Mus musculus Alpha-N-acetylgalactosaminide alpha-2,6-sialyltransferase 2 (St6galnac2)

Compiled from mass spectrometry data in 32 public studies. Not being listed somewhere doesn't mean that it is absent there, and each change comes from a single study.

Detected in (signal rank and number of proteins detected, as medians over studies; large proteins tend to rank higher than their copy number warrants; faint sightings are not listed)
sperm	rank 760 of 4600 (2 studies, 230 to 1300)
tear fluid	rank 580 of 1300 (2 studies, 420 to 740)
lacrimal gland	rank 700 of 1500 (1 study)
testis	rank 2200 of 4700 (2 studies, 1200 to 3200)
intestinal epithelial cells	rank 3100 of 7300 (1 study)
small intestine epithelium	rank 2700 of 4900 (1 study)
Paneth cells	rank 2800 of 4600 (1 study)
Paneth cells (Mus musculus with Salmonella enterica)	rank 2900 of 4600 (1 study)
brain endothelial cells	rank 3700 of 7200 (1 study)
colon (Mus musculus with Citrobacter rodentium)	rank 3100 of 4700 (1 study)
proximal colon	rank 3500 of 5900 (1 study)
kidney	rank 3800 of 6700 (7 studies, 2100 to 5700)
kidney tubules	rank 3600 of 6100 (2 studies, 3000 to 4200)
stomach	rank 4100 of 7700 (1 study)
pancreatic epithelial cells	rank 3600 of 5400 (1 study)
podocytes	rank 4600 of 7400 (1 study)
colon epithelial cells	rank 4400 of 6800 (3 studies, 3100 to 5200)
embryonic fibroblasts	rank 5100 of 8800 (1 study)
pancreas	rank 4700 of 7400 (2 studies, 4300 to 5100)
lung	rank 6200 of 9700 (1 study)
colon	rank 6000 of 8800 (1 study)

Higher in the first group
4 weeks vs 1 week of age — kidney of C57BL/6J mice — 3.9x (n=10)

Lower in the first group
treated vs untreated — distal colon of mice — 2.1x (n=8)
treated vs untreated — proximal colon of mice — 1.6x (n=8)
female vs male, in young mice — tear fluid of C57BL/6 mice — quantified only in young male (n=9)
female vs male, in aged mice — tear fluid of C57BL/6 mice — quantified only in aged male (n=9)